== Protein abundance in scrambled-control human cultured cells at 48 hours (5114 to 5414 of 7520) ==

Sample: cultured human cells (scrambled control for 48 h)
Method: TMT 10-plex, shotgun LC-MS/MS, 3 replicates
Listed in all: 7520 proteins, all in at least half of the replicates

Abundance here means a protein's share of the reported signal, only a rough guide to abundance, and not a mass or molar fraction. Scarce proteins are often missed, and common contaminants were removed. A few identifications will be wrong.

CHMP4A	5.1 ppm
MED12	5.1 ppm
PDE8B	5.1 ppm
HAUS5	5.1 ppm
MMADHC	5.1 ppm
PEX19	5.1 ppm
GGCX	5.1 ppm
BCL2L13	5 ppm
CEP44	5 ppm
PI4K2B	5 ppm
NBEA	5 ppm
MYO19	5 ppm
SPC24	5 ppm
HMG20B	5 ppm
SETDB1	5 ppm
ADAM19	5 ppm
AMPD3	5 ppm
ZNF24	5 ppm
SPAG7	5 ppm
RUSC2	5 ppm
GDAP1	5 ppm
ARHGEF11	5 ppm
TSC22D1	5 ppm
EPN2	5 ppm
ARL6IP6	5 ppm
CARHSP1	5 ppm
CD274	5 ppm
ZNF384	4.9 ppm
ZNF362	4.9 ppm
PYM1	4.9 ppm
RPS6KA5	4.9 ppm
NR2C2AP	4.9 ppm
RBM23	4.9 ppm
ACOT4	4.9 ppm
ATF1	4.9 ppm
GTF3C2	4.9 ppm
USP3	4.9 ppm
PIR	4.9 ppm
PKD1	4.9 ppm
CCND1	4.9 ppm
TERF2IP	4.9 ppm
MAPK13	4.9 ppm
ANK1	4.9 ppm
SUDS3	4.9 ppm
CEP104	4.9 ppm
POMGNT1	4.9 ppm
EOGT	4.9 ppm
C7orf25	4.9 ppm
TRAPPC5	4.9 ppm
CEP135	4.9 ppm
TMEM38B	4.9 ppm
DTNBP1	4.9 ppm
MICU2	4.9 ppm
ARHGAP31	4.9 ppm
EXOG	4.9 ppm
RAD1	4.9 ppm
NDUFB6	4.9 ppm
DMXL1	4.9 ppm
NCOA7	4.9 ppm
TRAPPC10	4.9 ppm
TRAF1	4.9 ppm
RHOT1	4.9 ppm
TSEN2	4.9 ppm
ZSWIM9	4.9 ppm
EEFSEC	4.9 ppm
MICALL1	4.9 ppm
STEAP1	4.8 ppm
SEC22A	4.8 ppm
REEP3	4.8 ppm
FBXO6	4.8 ppm
NOPCHAP1	4.8 ppm
CDC40	4.8 ppm
SNX29	4.8 ppm
BUB1	4.8 ppm
TSC22D2	4.8 ppm
NCOA3	4.8 ppm
ATE1	4.8 ppm
ELF2	4.8 ppm
DDRGK1	4.8 ppm
TRIM5	4.8 ppm
GTF3C3	4.8 ppm
FBXO30	4.8 ppm
SLC44A1	4.8 ppm
FBXO21	4.8 ppm
FER	4.8 ppm
CLCC1	4.8 ppm
CDKN2C	4.8 ppm
SRGAP2C	4.8 ppm
TAF2	4.8 ppm
KIRREL1	4.8 ppm
CHST14	4.8 ppm
MCFD2	4.8 ppm
MLPH	4.8 ppm
BLOC1S1	4.7 ppm
SYTL4	4.7 ppm
PHF1	4.7 ppm
VEZF1	4.7 ppm
WDSUB1	4.7 ppm
PEX1	4.7 ppm
COMMD3	4.7 ppm
PHF23	4.7 ppm
CHCHD4	4.7 ppm
MPP2	4.7 ppm
ATF7	4.7 ppm
NSUN4	4.7 ppm
CHKA	4.7 ppm
SGMS1	4.6 ppm
CDC37L1	4.6 ppm
ANKRD26	4.6 ppm
BTBD9	4.6 ppm
HIF1AN	4.6 ppm
NFKBIE	4.6 ppm
KIF12	4.6 ppm
AK6	4.6 ppm
ERG28	4.6 ppm
NBEAL2	4.6 ppm
EDRF1	4.6 ppm
PIBF1	4.6 ppm
BRPF1	4.6 ppm
CIB1	4.6 ppm
UXT	4.6 ppm
C1orf174	4.6 ppm
GON7	4.6 ppm
FAM210A	4.6 ppm
FAR1	4.6 ppm
EIF2D	4.6 ppm
SNX11	4.6 ppm
CHD1L	4.6 ppm
TUBGCP4	4.6 ppm
UTP23	4.6 ppm
MALT1	4.6 ppm
EPB41L5	4.6 ppm
MPDZ	4.6 ppm
SCARB1	4.6 ppm
CHD6	4.6 ppm
ARHGAP10	4.6 ppm
C5orf22	4.6 ppm
FBXO28	4.6 ppm
VPS37B	4.5 ppm
PPP1R2	4.5 ppm
FZD6	4.5 ppm
PKHD1L1	4.5 ppm
TUT1	4.5 ppm
KLHL5	4.5 ppm
PLEKHF1	4.5 ppm
AP4M1	4.5 ppm
VPS35L	4.5 ppm
TRAPPC9	4.5 ppm
CDK5RAP2	4.5 ppm
DGKD	4.5 ppm
BCKDK	4.5 ppm
PIK3CB	4.5 ppm
SKA3	4.5 ppm
SP110	4.5 ppm
OSGEPL1	4.5 ppm
PRMT7	4.5 ppm
CHPF	4.5 ppm
CLSTN1	4.5 ppm
ZMIZ1	4.4 ppm
KCTD14	4.4 ppm
RFX1	4.4 ppm
LMBRD1	4.4 ppm
B4GAT1	4.4 ppm
ZNF451	4.4 ppm
BBS9	4.4 ppm
MISP	4.4 ppm
TSPAN13	4.4 ppm
SPATA20	4.4 ppm
AMOTL2	4.4 ppm
AP5M1	4.4 ppm
CSF2RA	4.4 ppm
SUOX	4.4 ppm
TRIM27	4.4 ppm
AFG2B	4.4 ppm
TENM3	4.4 ppm
MLLT1	4.4 ppm
STXBP6	4.4 ppm
NCK2	4.4 ppm
MOCOS	4.4 ppm
COQ6	4.4 ppm
PSMC3IP	4.4 ppm
PLEKHA1	4.4 ppm
NUDT3	4.4 ppm
SHB	4.4 ppm
NR2C2	4.4 ppm
XPR1	4.4 ppm
CDC42BPG	4.4 ppm
SNUPN	4.4 ppm
MTFMT	4.4 ppm
HELZ	4.4 ppm
RAB11FIP2	4.4 ppm
SLC38A10	4.4 ppm
GEMIN7	4.3 ppm
BICD1	4.3 ppm
OASL	4.3 ppm
OXR1	4.3 ppm
NEMP1	4.3 ppm
AP1AR	4.3 ppm
OXNAD1	4.3 ppm
ATAD5	4.3 ppm
ROBO1	4.3 ppm
MIEF1	4.3 ppm
DOCK11	4.3 ppm
GRK2	4.3 ppm
PHF10	4.3 ppm
ENTPD5	4.3 ppm
DAPK1	4.3 ppm
SDC4	4.3 ppm
SDSL	4.3 ppm
INPP4A	4.3 ppm
TANK	4.3 ppm
SNX18	4.3 ppm
WIPF1	4.3 ppm
SDHC	4.3 ppm
GTF2H3	4.3 ppm
TMX4	4.3 ppm
N4BP1	4.3 ppm
CHEK1	4.2 ppm
ITPRIP	4.2 ppm
PEX16	4.2 ppm
SHC3	4.2 ppm
CMC4	4.2 ppm
INPP5B	4.2 ppm
PDE8A	4.2 ppm
FRMD5	4.2 ppm
CREBBP	4.2 ppm
RNF5	4.2 ppm
ENSA	4.2 ppm
NPDC1	4.2 ppm
UBFD1	4.2 ppm
SMARCD3	4.2 ppm
TCAF1	4.2 ppm
ENTPD6	4.2 ppm
HINT3	4.2 ppm
FAM120B	4.2 ppm
DGLUCY	4.2 ppm
TDP2	4.1 ppm
SLC25A25	4.1 ppm
ZMYM2	4.1 ppm
MCRIP1	4.1 ppm
STK32C	4.1 ppm
MLF2	4.1 ppm
PHKB	4.1 ppm
GPR39	4.1 ppm
NT5C3B	4.1 ppm
FBXO3	4.1 ppm
TMEM9	4.1 ppm
CTBS	4.1 ppm
ISCA2	4.1 ppm
ATP7A	4.1 ppm
PAG1	4.1 ppm
MLST8	4.1 ppm
MGAT4B	4.1 ppm
OSTM1	4.1 ppm
RMDN2	4.1 ppm
SPPL2B	4.1 ppm
BTN3A2	4.1 ppm
DNAJC2	4.1 ppm
PAAF1	4.1 ppm
HIRIP3	4.1 ppm
ZNF512B	4.1 ppm
JTB	4.1 ppm
BCL2L12	4.1 ppm
FUNDC2	4.1 ppm
PRKAR2B	4.1 ppm
TBC1D7	4.1 ppm
ANKRD11	4 ppm
VTI1B	4 ppm
SLC30A7	4 ppm
SLC35F6	4 ppm
PDK2	4 ppm
UBN1	4 ppm
VLDLR	4 ppm
BTN3A3	4 ppm
BMPR1A	4 ppm
ZNF592	4 ppm
GDAP2	4 ppm
C15orf39	4 ppm
TBC1D24	4 ppm
DCAF16	4 ppm
GMEB2	4 ppm
NACC2	4 ppm
FUCA1	4 ppm
MBTD1	4 ppm
SLC9A6	4 ppm
DXO	4 ppm
SECISBP2L	4 ppm
YRDC	4 ppm
COL6A1	4 ppm
NT5DC2	4 ppm
MRPL54	4 ppm
DDX28	4 ppm
RFT1	4 ppm
ZNF148	3.9 ppm
MED30	3.9 ppm
SRGN	3.9 ppm
DDX51	3.9 ppm
ANXA8	3.9 ppm
DHTKD1	3.9 ppm
SEMA4C	3.9 ppm
USF1	3.9 ppm